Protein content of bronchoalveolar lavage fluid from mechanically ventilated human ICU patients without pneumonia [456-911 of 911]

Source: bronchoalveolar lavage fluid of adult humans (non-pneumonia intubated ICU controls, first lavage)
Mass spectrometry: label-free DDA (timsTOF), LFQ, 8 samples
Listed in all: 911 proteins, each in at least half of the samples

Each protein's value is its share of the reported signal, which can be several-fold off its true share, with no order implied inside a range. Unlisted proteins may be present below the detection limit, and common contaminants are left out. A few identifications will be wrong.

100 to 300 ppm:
Symbol	Protein name
ABHD14B	Putative protein-lysine deacylase ABHD14B
ABRACL	Costars family protein ABRACL
ACTR2	Actin-related protein 2
ADH5	Alcohol dehydrogenase class-3
AHCY	Adenosylhomocysteinase
AKR1C1	Aldo-keto reductase family 1 member C1
ALCAM	CD166 antigen
ALDH3B1	Aldehyde dehydrogenase family 3 member B1
APEX1	DNA repair nuclease/redox regulator APEX1
APOC3	Apolipoprotein C-III
ARPC3	Actin-related protein 2/3 complex subunit 3
ARPC5	Actin-related protein 2/3 complex subunit 5
ASAH1	Acid ceramidase
C1QC	Complement C1q subcomponent subunit C
CAND1	Cullin-associated NEDD8-dissociated protein 1
CCT3	T-complex protein 1 subunit gamma
CDC37	Hsp90 co-chaperone Cdc37
CETN2	Centrin-2
CHMP5	Charged multivesicular body protein 5
CLTA	Clathrin light chain A
COL5A1	Collagen alpha-1(V) chain
CORO1B	Coronin-1B
COTL1	Coactosin-like protein
CSRP1	Cysteine and glycine-rich protein 1
CTSG	Cathepsin G
DBNL	Drebrin-like protein
DUSP3	Dual specificity protein phosphatase 3
EIF2S2	Eukaryotic translation initiation factor 2 subunit 2
EIF4B	Eukaryotic translation initiation factor 4B
EIF4H	Eukaryotic translation initiation factor 4H
EWSR1	RNA-binding protein EWS
F12	Coagulation factor XII
FAM107B	Protein FAM107B
FCGR3B	Low affinity immunoglobulin gamma Fc region receptor III-B
FKBP3	Peptidyl-prolyl cis-trans isomerase FKBP3
FLNB	Filamin-B
H2AC21	Histone H2A type 2-B
HEBP2	Heme-binding protein 2
HINT1	Adenosine 5'-monophosphoramidase HINT1
HNRNPA1/HNRNPA1L2	Heterogeneous nuclear ribonucleoprotein A1
HNRNPAB	Heterogeneous nuclear ribonucleoprotein A/B
HNRNPD	Heterogeneous nuclear ribonucleoprotein D0
HNRNPF	Heterogeneous nuclear ribonucleoprotein F
HPR	Haptoglobin-related protein
IGLV2-11	Immunoglobulin lambda variable 2-11
KPNB1	Importin subunit beta-1
KRT19	Keratin, type I cytoskeletal 19
LAMP1	Lysosome-associated membrane glycoprotein 1
LAP3	Cytosol aminopeptidase
MAP4	Microtubule-associated protein 4
MDH2	Malate dehydrogenase, mitochondrial
ME1	NADP-dependent malic enzyme
MTAP	S-methyl-5'-thioadenosine phosphorylase
MUC4	Mucin-4
NANS	N-acetylneuraminate-9-phosphate synthase
NAP1L4	Nucleosome assembly protein 1-like 4
NAPA	Alpha-soluble NSF attachment protein
NAPSA	Napsin-A
NCL	Nucleolin
NUMA1	Nuclear mitotic apparatus protein 1
P4HB	Protein disulfide-isomerase
PA2G4	Proliferation-associated protein 2G4
PGLYRP2	N-acetylmuramoyl-L-alanine amidase
PGM1	Phosphoglucomutase-1
PLEC	Plectin
PPP2R1A	Serine/threonine-protein phosphatase 2A 65 kDa regulatory subunit A alpha isoform
PRDX2	Peroxiredoxin-2
PROM1	Prominin-1
PROS1	Vitamin K-dependent protein S
PRSS8	Prostasin
PSAP	Prosaposin
PSMA2	Proteasome subunit alpha type-2
PSMA6	Proteasome subunit alpha type-6
PSMB8	Proteasome subunit beta type-8
PSME2	Proteasome activator complex subunit 2
PYM1	Partner of Y14 and mago
RAC1	Ras-related C3 botulinum toxin substrate 1
RAC2	Ras-related C3 botulinum toxin substrate 2
RAD23B	UV excision repair protein RAD23 homolog B
RNASE4	Ribonuclease 4
SAA2	Serum amyloid A-2 protein
SERPINA6	Corticosteroid-binding globulin
SERPINA7	Thyroxine-binding globulin
SGSM2	Small G protein signaling modulator 2
SNCA	Alpha-synuclein
SNX3	Sorting nexin-3
SOD3	Extracellular superoxide dismutase [Cu-Zn]
SPARCL1	SPARC-like protein 1
SPTAN1	Spectrin alpha chain, non-erythrocytic 1
STMN1	Stathmin
SUB1	Activated RNA polymerase II transcriptional coactivator p15
SUSD2	Sushi domain-containing protein 2
TGFBI	Transforming growth factor-beta-induced protein ig-h3
TGM2	Protein-glutamine gamma-glutamyltransferase 2
TGOLN2	Trans-Golgi network integral membrane protein 2
TNC	Tenascin
TOM1	Target of Myb1 membrane trafficking protein
TPM1	Tropomyosin alpha-1 chain
TPP2	Tripeptidyl-peptidase 2
UBE2N/UBE2NL	Ubiquitin-conjugating enzyme E2 N
YBX3	Y-box-binding protein 3

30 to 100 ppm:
Gene name	Description
ACAT2	Acetyl-CoA acetyltransferase, cytosolic
ACO1	Cytoplasmic aconitate hydratase
ACTR3	Actin-related protein 3
ADH1C	Alcohol dehydrogenase 1C
AGA	N(4)-(beta-N-acetylglucosaminyl)-L-asparaginase
AGER	Advanced glycosylation end product-specific receptor
ALAD	Delta-aminolevulinic acid dehydratase
ALDH2	Aldehyde dehydrogenase, mitochondrial
ANG	Angiogenin
ANXA6	Annexin A6
ANXA7	Annexin A7
APEH	Acylamino-acid-releasing enzyme
APIP	Methylthioribulose-1-phosphate dehydratase
APOBR	Apolipoprotein B receptor
APOC1	Apolipoprotein C-I
APOL1	Apolipoprotein L1
ARHGAP18	Rho GTPase-activating protein 18
ARPC2	Actin-related protein 2/3 complex subunit 2
ARPC5L	Actin-related protein 2/3 complex subunit 5-like protein
ASL	Argininosuccinate lyase
ATIC	Bifunctional purine biosynthesis protein ATIC
ATP5F1B	ATP synthase F(1) complex subunit beta, mitochondrial
ATP6V1B2	V-type proton ATPase subunit B, brain isoform
ATP6V1E1	V-type proton ATPase subunit E 1
BAX	Apoptosis regulator BAX
BIN2	Bridging integrator 2
BPI	Bactericidal permeability-increasing protein
BST1	ADP-ribosyl cyclase/cyclic ADP-ribose hydrolase 2
BST2	Bone marrow stromal antigen 2
BTF3L4	Transcription factor BTF3 homolog 4
C8A	Complement component C8 alpha chain
C8B	Complement component C8 beta chain
CALU	Calumenin
CAPN1	Calpain-1 catalytic subunit
CAPN2	Calpain-2 catalytic subunit
CAPZA2	F-actin-capping protein subunit alpha-2
CARHSP1	Calcium-regulated heat-stable protein 1
CCT2	T-complex protein 1 subunit beta
CCT4	T-complex protein 1 subunit delta
CCT5	T-complex protein 1 subunit epsilon
CCT6A	T-complex protein 1 subunit zeta
CCT8	T-complex protein 1 subunit theta
CES1	Liver carboxylesterase 1
CFP	Properdin
CHI3L1	Chitinase-3-like protein 1
CHMP2A	Charged multivesicular body protein 2a
CIB1	Calcium and integrin-binding protein 1
CLIC4	Chloride intracellular channel protein 4
COL3A1	Collagen alpha-1(III) chain
COPE	Coatomer subunit epsilon
CORO1C	Coronin-1C
CPN1	Carboxypeptidase N catalytic chain
CPNE3	Copine-3
CRK	Adapter molecule crk
CST6	Cystatin-M
CTSC	Dipeptidyl peptidase 1
CTSL	Procathepsin L
CTSZ	Cathepsin Z
CTTN	Src substrate cortactin
CYRIB	CYFIP-related Rac1 interactor B
DAG1	Dystroglycan 1
DAZAP1	DAZ-associated protein 1
DEFA3/DEFA1	Neutrophil defensin 3
DNAJA1	DnaJ homolog subfamily A member 1
DPP3	Dipeptidyl peptidase 3
DSTN	Destrin
EDF1	Endothelial differentiation-related factor 1
EEA1	Early endosome antigen 1
EHD1	EH domain-containing protein 1
EIF3G	Eukaryotic translation initiation factor 3 subunit G
EIF3J	Eukaryotic translation initiation factor 3 subunit J
EIF4A1/EIF4A2	Eukaryotic initiation factor 4A-I
EIF5A/EIF5AL1/EIF5A2	Eukaryotic translation initiation factor 5A-1
EML4	Echinoderm microtubule-associated protein-like 4
ENO2	Gamma-enolase
EPRS1	Bifunctional glutamate/proline--tRNA ligase
EPS8	Epidermal growth factor receptor kinase substrate 8
ERP29	Endoplasmic reticulum resident protein 29
F9	Coagulation factor IX
FASN	Fatty acid synthase
FCGR2A/FCGR2C	Low affinity immunoglobulin gamma Fc region receptor II-a
FHL1	Four and a half LIM domains protein 1
FKBP5	Peptidyl-prolyl cis-trans isomerase FKBP5
FUS	RNA-binding protein FUS
G6PD	Glucose-6-phosphate 1-dehydrogenase
GALK1	Galactokinase
GCHFR	GTP cyclohydrolase 1 feedback regulatory protein
GLIPR2	Golgi-associated plant pathogenesis-related protein 1
GLO1	Lactoylglutathione lyase
GNB2	Guanine nucleotide-binding protein G(I)/G(S)/G(T) subunit beta-2
GPC4	Glypican-4
GPD1	Glycerol-3-phosphate dehydrogenase [NAD(+)], cytoplasmic
GRB2	Growth factor receptor-bound protein 2
HEXB	Beta-hexosaminidase subunit beta
HLA-B	HLA class I histocompatibility antigen, B alpha chain
HLA-DRA	HLA class II histocompatibility antigen, DR alpha chain
HMGA1	High mobility group protein HMG-I/HMG-Y
HMGN2	Non-histone chromosomal protein HMG-17
HNRNPA3	Heterogeneous nuclear ribonucleoprotein A3
HNRNPM	Heterogeneous nuclear ribonucleoprotein M
HNRNPUL2	Heterogeneous nuclear ribonucleoprotein U-like protein 2
HSPA9	Stress-70 protein, mitochondrial
HSPD1	60 kDa heat shock protein, mitochondrial
HTRA1	Serine protease HTRA1
IGFBP4	Insulin-like growth factor-binding protein 4
IGHD	Immunoglobulin heavy constant delta
IGHV1-2	Immunoglobulin heavy variable 1-2
IGHV3-30	Immunoglobulin heavy variable 3-30
IGHV4-28	Immunoglobulin heavy variable 4-28
IGKV1-16	Immunoglobulin kappa variable 1-16
IGKV1-17	Immunoglobulin kappa variable 1-17
IGKV1-33	Immunoglobulin kappa variable 1-33
IGKV2D-29/IGKV2D-26	Immunoglobulin kappa variable 2D-29
IGLV2-18	Immunoglobulin lambda variable 2-18
IGLV2-23	Immunoglobulin lambda variable 2-23
IGLV3-10	Immunoglobulin lambda variable 3-10
IGLV3-19	Immunoglobulin lambda variable 3-19
IGLV4-69	Immunoglobulin lambda variable 4-69
ILF3	Interleukin enhancer-binding factor 3
ITGB2	Integrin beta-2
JPT1	Jupiter microtubule associated homolog 1
KARS1	Lysine--tRNA ligase
KHSRP	Far upstream element-binding protein 2
KIF21A	Kinesin-like protein KIF21A
KRT18	Keratin, type I cytoskeletal 18
KRT7	Keratin, type II cytoskeletal 7
KTN1	Kinectin
KYNU	Kynureninase
LBH	Protein LBH
LGALS1	Galectin-1
LILRA6	Leukocyte immunoglobulin-like receptor subfamily B member 3
LMNB1	Lamin-B1
LXN	Latexin
MACROH2A1	Core histone macro-H2A.1
MATR3	Matrin-3
MB	Myoglobin
MUC13	Mucin-13
MYH14	Myosin-14
NACA	Nascent polypeptide-associated complex subunit alpha, muscle-specific form
NAMPT	Nicotinamide phosphoribosyltransferase
NARS1	Asparagine--tRNA ligase, cytoplasmic
NCF1/NCF1B/NCF1C	Neutrophil cytosol factor 1
NPEPPS	Puromycin-sensitive aminopeptidase
NQO2	Ribosyldihydronicotinamide dehydrogenase [quinone]
NUCKS1	Nuclear ubiquitous casein and cyclin-dependent kinase substrate 1
NUDT5	ADP-sugar pyrophosphatase
PABPC1	Polyadenylate-binding protein 1
PAFAH1B1	Platelet-activating factor acetylhydrolase IB subunit beta
PARP1	Poly [ADP-ribose] polymerase 1
PCMT1	Protein-L-isoaspartate(D-aspartate) O-methyltransferase
PCNP	PEST proteolytic signal-containing nuclear protein
PDIA6	Protein disulfide-isomerase A6
PDXK	Pyridoxal kinase
PEA15	Astrocytic phosphoprotein PEA-15
PEPD	Xaa-Pro dipeptidase
PFDN5	Prefoldin subunit 5
PHPT1	14 kDa phosphohistidine phosphatase
PIN1	Peptidyl-prolyl cis-trans isomerase NIMA-interacting 1
PITPNA	Phosphatidylinositol transfer protein alpha isoform
PLTP	Phospholipid transfer protein
PLXDC2	Plexin domain-containing protein 2
PNP	Purine nucleoside phosphorylase
PON1	Serum paraoxonase/arylesterase 1
PPBP	Platelet basic protein
PPP1R7	Protein phosphatase 1 regulatory subunit 7
PRKAR1A	cAMP-dependent protein kinase type I-alpha regulatory subunit
PSMB2	Proteasome subunit beta type-2
PSMB4	Proteasome subunit beta type-4
PSMC3	26S proteasome regulatory subunit 6A
PTPN6	Tyrosine-protein phosphatase non-receptor type 6
PVR	Poliovirus receptor
PYCARD	Apoptosis-associated speck-like protein containing a CARD
PYGL	Glycogen phosphorylase, liver form
QDPR	Dihydropteridine reductase
RAB11B/RAB11A	Ras-related protein Rab-11B
RAB7A	Ras-related protein Rab-7a
RBMX	RNA-binding motif protein, X chromosome
RCC2	Protein RCC2
RCSD1	CapZ-interacting protein
RMDN3	Regulator of microtubule dynamics protein 3
RNASE3	Eosinophil cationic protein
RNASET2	Ribonuclease T2
RNPEP	Aminopeptidase B
ROCK1	Rho-associated protein kinase 1
RPL10A	Large ribosomal subunit protein uL1
RPL23A	Large ribosomal subunit protein uL23
RPL5	Large ribosomal subunit protein uL18
RPL6	Large ribosomal subunit protein eL6
RPLP0/RPLP0P6	Large ribosomal subunit protein uL10
RPS20	Small ribosomal subunit protein uS10
RPS3	Small ribosomal subunit protein uS3
RPS3A	Small ribosomal subunit protein eS1
RPSA	Small ribosomal subunit protein uS2
RSPH4A	Radial spoke head protein 4 homolog A
S100A13	Protein S100-A13
SAFB	Scaffold attachment factor B1
SARG	Specifically androgen-regulated gene protein
SARS1	Serine--tRNA ligase, cytoplasmic
SASH3	SAM and SH3 domain-containing protein 3
SDCBP	Syntenin-1
SELL	L-selectin
SEPTIN2	Septin-2
SERPIND1	Heparin cofactor 2
SET/SETSIP	Protein SET
SF1	Splicing factor 1
SFPQ	Splicing factor, proline- and glutamine-rich
SLC6A14	Sodium- and chloride-dependent neutral and basic amino acid transporter B(0+)
SLK	STE20-like serine/threonine-protein kinase
SNAP23	Synaptosomal-associated protein 23
SNRPA	U1 small nuclear ribonucleoprotein A
SNRPD2	Small nuclear ribonucleoprotein Sm D2
SNX2	Sorting nexin-2
SNX5	Sorting nexin-5
SPTA1	Spectrin alpha chain, erythrocytic 1
SPTB	Spectrin beta chain, erythrocytic
SPTBN1	Spectrin beta chain, non-erythrocytic 1
SRI	Sorcin
SRP14	Signal recognition particle 14 kDa protein
SRRM2	Serine/arginine repetitive matrix protein 2
SRRT	Serrate RNA effector molecule homolog
SSB	Lupus La protein
STOM	Stomatin
SULT1A1/SULT1A3/SULT1A4	Sulfotransferase 1A1
SYNCRIP	Heterogeneous nuclear ribonucleoprotein Q
TCEAL3	Transcription elongation factor A protein-like 3
TCP1	T-complex protein 1 subunit alpha
TES	Testin
TFRC	Transferrin receptor protein 1
TIMP2	Metalloproteinase inhibitor 2
TMC4	Voltage-gated chloride channel TMC4
TPD52	Tumor protein D52
TSNAX	Translin-associated protein X
TSTD1	Thiosulfate:glutathione sulfurtransferase
TWF2	Twinfilin-2
TXNRD1	Thioredoxin reductase 1, cytoplasmic
UBE2V2	Ubiquitin-conjugating enzyme E2 variant 2
UBQLN1	Ubiquilin-1
UFC1	Ubiquitin-fold modifier-conjugating enzyme 1
UGDH	UDP-glucose 6-dehydrogenase
USO1	General vesicular transport factor p115
VARS1	Valine--tRNA ligase
VNN1	Pantetheinase
VPS35	Vacuolar protein sorting-associated protein 35
VPS4B	Vacuolar protein sorting-associated protein 4B
VSIG4	V-set and immunoglobulin domain-containing protein 4
VWF	von Willebrand factor
WAS	Actin nucleation-promoting factor WAS
WASHC2A/WASHC2C	WASH complex subunit 2A
WFDC2	WAP four-disulfide core domain protein 2
XRCC5	X-ray repair cross-complementing protein 5

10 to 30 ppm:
Gene	Name
ACLY	ATP-citrate synthase
ACTR1A	Alpha-centractin
ADGRG6	Adhesion G-protein coupled receptor G6
ADH1B	All-trans-retinol dehydrogenase [NAD(+)] ADH1B
ADSS2	Adenylosuccinate synthetase isozyme 2
AGR3	Anterior gradient protein 3
ALDOC	Fructose-bisphosphate aldolase C
ARG1	Arginase-1
ATP1A1	Sodium/potassium-transporting ATPase subunit alpha-1
BAG3	BAG family molecular chaperone regulator 3
BID	BH3-interacting domain death agonist
BLMH	Bleomycin hydrolase
CA3	Carbonic anhydrase 3
CANX	Calnexin
CAPRIN1	Caprin-1
CHMP4A	Charged multivesicular body protein 4a
COPS3	COP9 signalosome complex subunit 3
DYNC1H1	Cytoplasmic dynein 1 heavy chain 1
EIF3A	Eukaryotic translation initiation factor 3 subunit A
EIF3C/EIF3CL	Eukaryotic translation initiation factor 3 subunit C
EIF5B	Eukaryotic translation initiation factor 5B
ELOC	Elongin-C
ERICH5	Glutamate-rich protein 5
FAM3C	Protein FAM3C
FUBP1	Far upstream element-binding protein 1
G3BP2	Ras GTPase-activating protein-binding protein 2
GBP1	Guanylate-binding protein 1
GLUD1/GLUD2	Glutamate dehydrogenase 1, mitochondrial
GNAI2	Guanine nucleotide-binding protein G(i) subunit alpha-2
GRIPAP1	GRIP1-associated protein 1
H1-10	Histone H1.10
HABP2	Factor VII-activating protease
HMGB3	High mobility group protein B3
HP1BP3	Heterochromatin protein 1-binding protein 3
IFI35	Interferon-induced 35 kDa protein
IGFBP3	Insulin-like growth factor-binding protein 3
IGHA2	Immunoglobulin heavy constant alpha 2
IGHV3-7	Immunoglobulin heavy variable 3-7
IGLV3-9	Immunoglobulin lambda variable 3-9
IGLV9-49	Immunoglobulin lambda variable 9-49
ILF2	Interleukin enhancer-binding factor 2
IMPDH2	Inosine-5'-monophosphate dehydrogenase 2
ITGAM	Integrin alpha-M
ITPA	Inosine triphosphate pyrophosphatase
KHDRBS1	KH domain-containing, RNA-binding, signal transduction-associated protein 1
LRRC59	Leucine-rich repeat-containing protein 59
MAP2K1	Dual specificity mitogen-activated protein kinase kinase 1
MAT2A	S-adenosylmethionine synthase isoform type-2
MIF	Macrophage migration inhibitory factor
MMP8	Neutrophil collagenase
MNDA	Myeloid cell nuclear differentiation antigen
MRC1	Macrophage mannose receptor 1
MYO18A	Unconventional myosin-XVIIIa
NDRG1	Protein NDRG1
NIBAN1	Protein Niban 1
OGFR	Opioid growth factor receptor
OSTF1	Osteoclast-stimulating factor 1
PAK2	Serine/threonine-protein kinase PAK 2
PLBD1	Phospholipase B-like 1
PODXL	Podocalyxin
PPP1CA	Serine/threonine-protein phosphatase PP1-alpha catalytic subunit
PPP1R18	Phostensin
PSMB3	Proteasome subunit beta type-3
PSMD6	26S proteasome non-ATPase regulatory subunit 6
PTGES3	Prostaglandin E synthase 3
PTPRC	Receptor-type tyrosine-protein phosphatase C
PTPRJ	Receptor-type tyrosine-protein phosphatase eta
RAB14	Ras-related protein Rab-14
RAB1B/RAB1C	Ras-related protein Rab-1B
RAB5C	Ras-related protein Rab-5C
RAP1B/RAP1BL	Ras-related protein Rap-1b
RPL17	Large ribosomal subunit protein uL22
RPS12	Small ribosomal subunit protein eS12
RPS14	Small ribosomal subunit protein uS11
RPS8	Small ribosomal subunit protein eS8
RUVBL1	RuvB-like 1
SAMHD1	Deoxynucleoside triphosphate triphosphohydrolase SAMHD1
SELENOP	Selenoprotein P
SEPTIN7	Septin-7
SF3A1	Splicing factor 3A subunit 1
SPAG9	C-Jun-amino-terminal kinase-interacting protein 4
STEAP4	Metalloreductase STEAP4
STX7	Syntaxin-7
STXBP2	Syntaxin-binding protein 2
TJP2	Tight junction protein 2
TMC5	Transmembrane channel-like protein 5
TMPO	Lamina-associated polypeptide 2, isoforms beta/gamma
TPM2	Tropomyosin beta chain
TPP1	Tripeptidyl-peptidase 1
TXNDC17	Thioredoxin domain-containing protein 17
USP15	Ubiquitin carboxyl-terminal hydrolase 15
VCAM1	Vascular cell adhesion protein 1
WDR44	WD repeat-containing protein 44

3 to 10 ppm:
Symbol	Name
ARFIP1	Arfaptin-1
CTSA	Lysosomal protective protein
DEK	Protein DEK
EPS15L1	Epidermal growth factor receptor substrate 15-like 1
FKBP15	FK506-binding protein 15
GGH	Gamma-glutamyl hydrolase
IGFALS	Insulin-like growth factor-binding protein complex acid labile subunit
IST1	IST1 homolog
LYVE1	Lymphatic vessel endothelial hyaluronic acid receptor 1
PPT1	Palmitoyl-protein thioesterase 1
PRPF19	Pre-mRNA-processing factor 19
PTPRS	Receptor-type tyrosine-protein phosphatase S